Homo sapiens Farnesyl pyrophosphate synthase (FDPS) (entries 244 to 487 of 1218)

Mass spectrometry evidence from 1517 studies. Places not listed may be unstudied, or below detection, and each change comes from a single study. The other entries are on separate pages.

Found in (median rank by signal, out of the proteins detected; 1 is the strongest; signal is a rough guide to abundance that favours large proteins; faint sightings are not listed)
  iPSC-derived neurons  rank 760 of 6800 (6 studies, 360 to 940)
  K562 cells  rank 710 of 5900 (22 studies, middle half 530 to 920)
  HD-MB03 cells  rank 610 of 4300 (2 studies, 430 to 790)
  SW480 cells  rank 750 of 6500 (9 studies, middle half 670 to 890)
  Capan-2 cells  rank 460 of 2400 (3 studies, 220 to 640)
  SKOV3-IP1 cells  rank 740 of 6300 (1 study)
  Expi293F cells  rank 540 of 3400 (1 study)
  H1299 cells  rank 800 of 7300 (3 studies, 530 to 1200)
  gingival epithelial cells  rank 320 of 1100 (1 study)
  iPSC-derived neural stem cells (Homo sapiens with Dengue virus)  rank 360 of 1500 (1 study)
  iPSC-derived neural stem cells  rank 360 of 1500 (1 study)
  olfactory neuroepithelial cells  rank 510 of 2900 (1 study)
  cytotrophoblast progenitor cells  rank 510 of 2900 (1 study)
  aortic smooth muscle cells  rank 690 of 5300 (1 study)
  HSB-2 cells  rank 550 of 3300 (1 study)
  reticulocytes  rank 330 of 1200 (1 study)
  brown adipocytes  rank 530 of 3100 (1 study)
  coronary artery endothelial cells  rank 600 of 3900 (4 studies, 270 to 1100)
  SK-N-BE(2) cells (Homo sapiens with Human alphaherpesvirus 3)  rank 720 of 5600 (1 study)
  PNT1A cells  rank 710 of 5300 (1 study)
  liver sinusoidal endothelial cells  rank 800 of 6800 (1 study)
  HEK293 cells  rank 720 of 5400 (53 studies, middle half 580 to 1100)
  MCF-7 cells  rank 650 of 4400 (34 studies, middle half 490 to 1100)
  H1688 cells  rank 460 of 2200 (1 study)
  adrenal gland  rank 780 of 6300 (3 studies, 530 to 1200)
  A375R cells  rank 750 of 5600 (1 study)
  HPNE cells  rank 700 of 4900 (1 study)
  HT-29 cells  rank 850 of 7100 (6 studies, 420 to 2000)
  kidney organoids  rank 620 of 3800 (2 studies, 550 to 690)
  astrocytes  rank 640 of 4000 (3 studies, 610 to 2300)
  A549-ACE2 cells  rank 760 of 5700 (3 studies, 430 to 2000)
  hepatocytes  rank 600 of 3500 (7 studies, 450 to 1400)
  red blood cells  rank 280 of 800 (2 studies, 260 to 310)
  bronchoalveolar lavage fluid  rank 430 of 1800 (3 studies, 420 to 660)
  HEK293T cells  rank 740 of 5300 (46 studies, middle half 580 to 1100)
  AMO-1 cells  rank 640 of 3900 (2 studies, 580 to 700)
  A549-ACE2 cells (Homo sapiens with Severe acute respiratory syndrome coronavirus 2)  rank 770 of 5700 (3 studies, 480 to 2000)
  nasal secretions  rank 380 of 1400 (1 study)
  OECM-1 cells  rank 840 of 6700 (1 study)
  skeletal muscle organoids  rank 310 of 920 (1 study)
  WM239A cells  rank 870 of 7200 (1 study)
  prostate cancer cells  rank 940 of 8400 (2 studies, 370 to 1500)
  HPDE cells  rank 520 of 2500 (1 study)
  induced pluripotent stem cells  rank 860 of 7000 (20 studies, middle half 570 to 1200)
  JHOC-5 cells  rank 860 of 6900 (2 studies, 740 to 970)
  ALL-SIL cells  rank 600 of 3300 (1 study)
  breast milk  rank 220 of 460 (1 study)
  cortical neurons  rank 490 of 2200 (1 study)
  A673 cells  rank 810 of 5900 (2 studies, 650 to 970)
  microglia  rank 890 of 7200 (1 study)
  platelets  rank 600 of 3300 (6 studies, 430 to 1400)
  HaCaT cells  rank 600 of 3200 (8 studies, middle half 570 to 690)
  cardiac organoids  rank 770 of 5200 (2 studies, 650 to 880)
  T-ALL cells  rank 740 of 4800 (2 studies, 580 to 890)
  colon goblet cells  rank 880 of 6800 (1 study)
  hESC-derived organoids  rank 910 of 7200 (1 study)
  Panc 10.05 cells  rank 790 of 5500 (1 study)
  MOLT-16 cells  rank 620 of 3400 (1 study)
  SW620 cells  rank 870 of 6500 (5 studies, 750 to 1600)
  HEL cells  rank 810 of 5500 (1 study)
  GAMG cells  rank 910 of 7000 (2 studies, 780 to 1000)
  1321N1 cells  rank 1100 of 11000 (1 study)
  HPAF-II cells  rank 570 of 2700 (3 studies, 540 to 940)
  HUVEC-CS cells  rank 840 of 5900 (1 study)
  PC-3 cells  rank 830 of 5800 (10 studies, middle half 730 to 940)
  SW480 and SW620 cells  rank 660 of 3700 (1 study)
  KM12L4a cells  rank 820 of 5600 (1 study)
  frontal lobe  rank 600 of 3000 (1 study)
  urothelial cells  rank 960 of 7500 (1 study)
  RCC4 cells  rank 880 of 6300 (1 study)
  bone marrow mesenchymal progenitor cells  rank 650 of 3500 (1 study)
  NB1 cells  rank 1000 of 8300 (2 studies, 480 to 1600)
  BE(2)-C cells  rank 830 of 5400 (2 studies, 810 to 840)
  DKFZ-BT40 cells  rank 840 of 5600 (1 study)
  tumor interstitial fluid  rank 530 of 2200 (1 study)
  HFFF2 cells (Homo sapiens with Human betaherpesvirus 5)  rank 920 of 6800 (1 study)
  MDA-MB-231 cells  rank 740 of 4300 (38 studies, middle half 470 to 1100)
  adrenal medulla  rank 550 of 2400 (1 study)
  iPSC-derived neuronal cells  rank 990 of 7600 (1 study)
  teratoma  rank 660 of 3400 (1 study)
  stratum corneum  rank 670 of 3500 (1 study)
  ACHN cells  rank 670 of 3400 (1 study)
  DKFZ-BT66 cells  rank 870 of 5700 (1 study)
  QH cells  rank 680 of 3500 (1 study)
  osteoblasts  rank 970 of 7100 (1 study)
  EA.hy926 cells  rank 1000 of 7900 (2 studies, 960 to 1100)
  H4 cells  rank 820 of 5100 (1 study)
  MKN cells  rank 540 of 2200 (1 study)
  OVCAR-8 cells  rank 900 of 6000 (3 studies, 510 to 1900)
  iPSC-derived microglia  rank 930 of 6500 (3 studies, 510 to 1000)
  blood platelets  rank 590 of 2600 (4 studies, 430 to 1500)
  BT-549 cells  rank 900 of 5900 (4 studies, 370 to 1700)
  H1792 cells  rank 630 of 2900 (1 study)
  Panc-1 cells  rank 880 of 5600 (8 studies, middle half 770 to 1300)
  WaGa cells (Homo sapiens with Merkel cell polyomavirus)  rank 760 of 4200 (1 study)
  embryonic stem cells  rank 980 of 7100 (6 studies, 820 to 2000)
  A549 cells  rank 920 of 6200 (30 studies, middle half 780 to 1100)
  AML cells  rank 900 of 5800 (4 studies, 180 to 2300)
  UT-7 cells  rank 900 of 5900 (1 study)
  RPTEC/TERT1 cells  rank 680 of 3300 (2 studies, 520 to 850)
  pancreatic β-like cell spheroids  rank 580 of 2400 (1 study)
  urothelial cells (Homo sapiens with BK polyomavirus)  rank 1000 of 7500 (1 study)
  midbrain organoids  rank 780 of 4400 (2 studies, 240 to 1300)
  3D bone model  rank 690 of 3300 (1 study)
  MDA-MB-415 cells  rank 760 of 4000 (1 study)
  bone marrow plasma cells  rank 850 of 4900 (2 studies, 760 to 930)
  olfactory bulb  rank 660 of 3000 (2 studies, 540 to 790)
  vagina (microbial community with Homo sapiens)  rank 280 of 520 (1 study)
  medulla oblongata  rank 660 of 2900 (1 study)
  SW48 cells  rank 710 of 3400 (1 study)
  MKL-1 cells (Homo sapiens with Merkel cell polyomavirus)  rank 760 of 3900 (1 study)
  entorhinal cortex  rank 850 of 4800 (1 study)
  MEL202 R625G-DEG cells  rank 1100 of 7900 (1 study)
  CD4+ T cells  rank 880 of 5200 (4 studies, 580 to 1700)
  CD34+ hematopoietic stem/progenitor cells  rank 1000 of 7000 (1 study)
  coronary artery smooth muscle cells  rank 740 of 3600 (2 studies, 680 to 790)
  3D intestinal model  rank 400 of 1100 (1 study)
  ARPE-19 cells  rank 1000 of 6600 (2 studies, 300 to 1700)
  substantia nigra  rank 860 of 4800 (3 studies, 810 to 980)
  MOLT-4 cells  rank 930 of 5600 (2 studies, 690 to 1200)
  KG-1a cells  rank 960 of 6000 (1 study)
  iPSC-derived macrophages  rank 840 of 4500 (4 studies, 690 to 2200)
  HMEC-1 cells  rank 720 of 3300 (1 study)
  stem cell-derived cardiomyocyte aggregates  rank 780 of 4000 (1 study)
  A-498 cells  rank 920 of 5300 (2 studies, 790 to 1000)
  pancreatic cancer cells  rank 990 of 6300 (3 studies, 790 to 1000)
  OE19 cells  rank 720 of 3200 (1 study)
  MelJuSo cells  rank 890 of 5000 (2 studies, 890 to 900)
  451Lu cells  rank 790 of 4000 (1 study)
  2102Ep cells  rank 710 of 3200 (1 study)
  bone marrow reticulocytes  rank 530 of 1700 (1 study)
  bone marrow leukemic blasts  rank 590 of 2200 (1 study)
  A549 cells (Homo sapiens with Influenza A virus)  rank 1100 of 7100 (4 studies, 920 to 3200)
  liver metastasis  rank 1100 of 7000 (1 study)
  HPAC cells  rank 630 of 2400 (3 studies, 360 to 740)
  hTERT RPE-1 cells  rank 1100 of 7100 (3 studies, 980 to 1300)
  A375 cells  rank 980 of 5800 (15 studies, middle half 790 to 1400)
  tear fluid  rank 670 of 2700 (6 studies, 500 to 2000)
  OVSAHO cells  rank 910 of 5000 (1 study)
  UPMM2 cells  rank 700 of 3000 (1 study)
  mobilized peripheral blood CD34+ cells  rank 1200 of 8300 (1 study)
  nasal epithelium ALI culture (Homo sapiens with Severe acute respiratory syndrome coronavirus 2)  rank 850 of 4300 (1 study)
  AsPC-1 cells  rank 820 of 4000 (3 studies, 430 to 1700)
  mesangial cells  rank 1100 of 6800 (1 study)
  OE33 cells  rank 880 of 4600 (2 studies, 540 to 1200)
  anterior lens capsule  rank 970 of 5500 (1 study)
  LN-229 cells  rank 700 of 2900 (1 study)
  A549 cells (Homo sapiens with Severe acute respiratory syndrome coronavirus 2)  rank 840 of 4100 (4 studies, 500 to 1400)
  intrahepatic cholangiocarcinoma cell lines  rank 680 of 2700 (1 study)
  HCT116 cells  rank 960 of 5300 (33 studies, middle half 790 to 1300)
  KM12C cells  rank 1100 of 6800 (1 study)
  organotypic epidermis  rank 1100 of 6700 (1 study)
  neuroblastoma cells  rank 690 of 2700 (2 studies, 260 to 1100)
  ES-2 cells  rank 930 of 4800 (1 study)
  lung  rank 760 of 3200 (10 studies, middle half 620 to 1100)
  lens  rank 400 of 880 (2 studies, 270 to 520)
  iPSC-derived cardiomyocytes  rank 910 of 4600 (8 studies, middle half 700 to 1200)
  PeTa cells  rank 820 of 3700 (1 study)
  786-O cells  rank 470 of 1200 (2 studies, 92 to 840)
  endometrium  rank 850 of 4000 (1 study)
  UPMM3 cells  rank 770 of 3200 (1 study)
  ME-1 cells  rank 1000 of 5800 (1 study)
  pancreatic tumor  rank 970 of 5100 (4 studies, 870 to 1700)
  endothelial cells  rank 700 of 2700 (2 studies, 220 to 1200)
  transplanted colon organoids  rank 930 of 4700 (1 study)
  H226 cells  rank 760 of 3100 (1 study)
  MCF7 and T47D cells  rank 1200 of 7400 (1 study)
  nasal epithelium ALI culture  rank 900 of 4300 (1 study)
  endometrial stromal cells  rank 490 of 1300 (1 study)
  pancreatic stellate cells  rank 700 of 2600 (2 studies, 700 to 710)
  WPMY-1 cells  rank 760 of 3100 (1 study)
  low-density neutrophils  rank 790 of 3200 (1 study)
  ERα-CALUX cells  rank 950 of 4700 (1 study)
  bladder cancer cell lines  rank 970 of 4900 (1 study)
  monocyte-derived macrophages  rank 990 of 5000 (8 studies, middle half 780 to 1100)
  P12-ICHIKAWA cells  rank 800 of 3300 (1 study)
  cartilage chondrocytes  rank 780 of 3100 (1 study)
  U251 cells  rank 1000 of 5400 (3 studies, 470 to 1100)
  SK-MEL-28 cells  rank 1200 of 7000 (2 studies, 830 to 1500)
  PL45 cells  rank 700 of 2500 (1 study)
  epidermal keratinocytes  rank 760 of 2900 (3 studies, 300 to 1700)
  olfactory mucosa  rank 810 of 3300 (1 study)
  SK-MEL-239 cells  rank 970 of 4700 (1 study)
  alveolar type 2 epithelial cells  rank 720 of 2600 (1 study)
  NCI-H929 cells  rank 1300 of 8500 (1 study)
  NB4 cells  rank 1000 of 4900 (2 studies, 810 to 1200)
  OCI-Ly1 cells  rank 1300 of 7900 (1 study)
  synovial membrane  rank 1200 of 7000 (1 study)
  dermis  rank 720 of 2500 (2 studies, 630 to 800)
  MUTZ-3 cells  rank 920 of 4200 (1 study)
  RD cells  rank 1300 of 7700 (2 studies, 680 to 1800)
  sperm  rank 960 of 4500 (6 studies, 630 to 3100)
  tumor pericytes  rank 1100 of 5600 (1 study)
  A549 cells (Homo sapiens with Influenza B virus)  rank 1100 of 5300 (1 study)
  Patu-T cells  rank 760 of 2800 (1 study)
  articular chondrocytes  rank 1200 of 7200 (1 study)
  upper respiratory tract swabs (Homo sapiens with Severe acute respiratory syndrome coronavirus 2)  rank 500 of 1200 (1 study)
  hTERT-BJ-5ta fibroblasts  rank 700 of 2300 (1 study)
  head and neck squamous cell carcinoma tumor  rank 1400 of 9200 (1 study)
  cerebral cortex  rank 1100 of 5500 (5 studies, 730 to 2600)
  HFE cells  rank 600 of 1700 (1 study)
  ECRF24 cells  rank 840 of 3300 (1 study)
  KM12SM cells  rank 1200 of 6700 (1 study)
  aortic valve  rank 910 of 3800 (1 study)
  TT cells  rank 1300 of 8100 (1 study)
  epidermis  rank 640 of 1900 (3 studies, 360 to 780)
  Caki-1 cells  rank 850 of 3400 (1 study)
  saliva  rank 390 of 710 (2 studies, 360 to 420)
  SUM159PT cells  rank 1100 of 5600 (5 studies, 400 to 2200)
  iPSC-derived cardiac cells  rank 1200 of 6800 (1 study)
  LGG275 astrocytoma cells  rank 1100 of 5300 (1 study)
  PANC-1 and stellate cell co-culture  rank 700 of 2200 (1 study)
  BeWo b30 cells  rank 950 of 4000 (1 study)
  U-87 MG cells  rank 1100 of 5200 (4 studies, 460 to 4800)
  RPE1 cells  rank 920 of 3800 (4 studies, 610 to 1500)
  SCaBER cells  rank 1100 of 5400 (1 study)
  internal thoracic artery endothelial cells  rank 820 of 3000 (1 study)
  pancreatic tumor epithelium  rank 850 of 3200 (1 study)
  neutrophils  rank 810 of 2900 (5 studies, 590 to 1300)
  dermal microvascular endothelial cells  rank 1200 of 6700 (2 studies, 420 to 2000)
  SNU-C5 cells (Homo sapiens with Escherichia coli)  rank 1400 of 9100 (1 study)
  T47D cells  rank 990 of 4300 (8 studies, middle half 730 to 1300)
  A1847 cells  rank 1000 of 4400 (1 study)
  leukemic stem/progenitor cells  rank 1300 of 7800 (1 study)
  DAOY cells  rank 1200 of 5900 (2 studies, 640 to 1700)
  dentate gyrus  rank 1100 of 4900 (1 study)
  CHP-212 cells  rank 670 of 1900 (1 study)
  MIA PaCa-2 cells  rank 1100 of 5200 (12 studies, middle half 760 to 1200)
  LNCaP cells  rank 1100 of 5000 (8 studies, middle half 1000 to 1200)
  B cells  rank 820 of 2900 (3 studies, 760 to 3600)
  peripheral blood leukemia cells  rank 1200 of 5600 (3 studies, 1100 to 1400)
  medulloblastoma  rank 1400 of 7700 (2 studies, 1300 to 1400)
  sweat  rank 470 of 920 (2 studies, 420 to 510)
  BJ-5ta cells  rank 1200 of 6400 (1 study)
  EOL-1 cells  rank 1200 of 5900 (1 study)
  white matter  rank 860 of 3100 (4 studies, 460 to 2500)
  U2OS cells  rank 1100 of 5000 (19 studies, middle half 830 to 1300)
  meninges  rank 820 of 2800 (2 studies, 430 to 1200)
  AC16 cells (Homo sapiens with Severe acute respiratory syndrome coronavirus 2)  rank 1000 of 4400 (1 study)
  testicular peritubular cells  rank 790 of 2600 (2 studies, 780 to 790)
  SK-OV-3 cells  rank 1000 of 4400 (4 studies, 750 to 1300)
  cultured breast cell line  rank 1300 of 6900 (1 study)
  cultured cancer cells  rank 1400 of 8300 (1 study)
  podocytes  rank 810 of 2700 (2 studies, 800 to 820)